# Peli1 E3 ubiquitin-protein ligase pellino homolog 1 in Mus musculus

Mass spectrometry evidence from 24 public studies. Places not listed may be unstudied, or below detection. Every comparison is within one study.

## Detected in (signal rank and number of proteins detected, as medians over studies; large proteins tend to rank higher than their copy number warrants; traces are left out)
- naive CD8+ T cells  no. 2800 of 4700 (2 studies)
- spinal cord stem cell cultures  no. 3100 of 4900 (1 study)
- femur  no. 3800 of 6200 (1 study)
- CD4+ T cells  no. 4200 of 7200 (4 studies, 4000 to 5100)
- glomerulus  no. 4000 of 6300 (1 study)
- CD8+ T cells  no. 4300 of 6800 (5 studies, 3700 to 5300)
- round spermatids  no. 4900 of 7000 (1 study)
- colon epithelial cells  no. 5400 of 7700 (1 study)
- brain  no. 6200 of 9900 (1 study)
- primary neurons  no. 6200 of 9200 (1 study)

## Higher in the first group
- primary B cells from mouse lymph nodes, activated in culture | LPS + IL-4 stimulation vs naive | 5.4× (n=3)
- CD19+ B cells sorted from lymph nodes of adult C57BL/6 mice | LPS and IL-4 (24 h) vs naive | 1.7× (n=3)
- bone marrow-derived macrophages from mice | LPS (24 h) vs untreated, wild type | quantified only in WT LPS 24h (n=3)
- immortalized bone marrow-derived macrophages (iBMDMs) from mouse | LPS (200 ng/ml, 8 h) vs untreated | 4.1× (n=4)
- neocortex lysate of CD-1 mice | E15.5 vs E14 | 2× (n=3)
- RAW264.7-Dox-Cas9 mouse macrophage cells with Cas9 induced by doxycycline | Psmb7 knockout vs ROSA control knockout, both stimulated with LPS | 1.6× (n=3)

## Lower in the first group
- primary B cells from mouse lymph nodes, activated in culture | rapamycin vs no rapamycin, both with anti-IgM + anti-CD40 + IL-4 | 3.3× (n=3)
- intestinal epithelial cells isolated from the colon of mice | wild-type Citrobacter rodentium infection vs uninfected | 1.4× (n=2)
- sorted male germ cells from mouse testis | early diplotene vs late pachytene spermatocytes | 2.1× (n=3)

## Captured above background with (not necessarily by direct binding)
- biotinylated proteins captured from hippocampal CA1 pyramidal neurons of mice | PSD95 intrabody-TurboID vs control TurboID, wild-type mice, 1 month | 4.7× (n=4)
- biotinylated proteins captured from hippocampal CA1 pyramidal neurons of mice | PSD95 intrabody-TurboID vs control TurboID, AppNL-G-F mice, 1 month | 3× (n=4)
- biotinylated proteins captured from hippocampal CA1 pyramidal neurons of mice | PSD95 intrabody-TurboID vs control TurboID, wild-type mice, 6 months | 3.4× (n=4)
- biotinylated proteins captured from hippocampal CA1 pyramidal neurons of mice | PSD95 intrabody-TurboID vs control TurboID, AppNL-G-F mice, 6 months | 3.6× (n=4); this study has 3 more such comparisons

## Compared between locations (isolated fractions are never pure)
- Mus musculus T-cell blasts | exosomes vs parental cell lysate | 4.7× higher (n=3)